## CHLRE_07g314150v5 (Zeta-carotene desaturase) in Chlamydomonas reinhardtii

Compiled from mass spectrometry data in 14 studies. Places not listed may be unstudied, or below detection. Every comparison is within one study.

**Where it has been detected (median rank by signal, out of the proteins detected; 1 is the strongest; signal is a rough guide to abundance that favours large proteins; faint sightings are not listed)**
* cultured cells	#680 of 2600 (11 studies, middle half 450 to 830)

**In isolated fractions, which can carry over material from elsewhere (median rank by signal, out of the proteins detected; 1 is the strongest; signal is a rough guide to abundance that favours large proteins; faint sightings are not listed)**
* thylakoids, BN-PAGE gel region	#150 of 820 (1 study)
* cultured cells, membranes	#490 of 1800 (1 study)
* cultured cells, thylakoids	#600 of 2200 (1 study)

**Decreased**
* very low CO2 (24 h) vs high CO2, in wild type, in Chlamydomonas reinhardtii CC-4349 cells grown photoautotrophically: 2.8x (n=6)
* very low CO2 (24 h) vs high CO2, in CP12 deletion mutant, in Chlamydomonas reinhardtii CC-4349 cells grown photoautotrophically: 2.5x (n=6)

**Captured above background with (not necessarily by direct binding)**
* uL5c-HA pull-down vs untagged control, both at 25 °C, in anti-HA pull-downs of plastid ribosomes (uL5c-HA) from Chlamydomonas reinhardtii CC-1690 cells vs anti-HA pull-downs from Chlamydomonas reinhardtii CC-1690 cells without HA-tagged protein: 28x (n=3)
* uL5c-HA pull-down vs untagged control, both after 15 min at 40 °C, in anti-HA pull-downs of plastid ribosomes (uL5c-HA) from Chlamydomonas reinhardtii CC-1690 cells vs anti-HA pull-downs from Chlamydomonas reinhardtii CC-1690 cells without HA-tagged protein: 15x (n=3)
* uL5c-HA pull-down vs untagged control, both after 180 min at 40 °C, in anti-HA pull-downs of plastid ribosomes (uL5c-HA) from Chlamydomonas reinhardtii CC-1690 cells vs anti-HA pull-downs from Chlamydomonas reinhardtii CC-1690 cells without HA-tagged protein: 33x (n=3)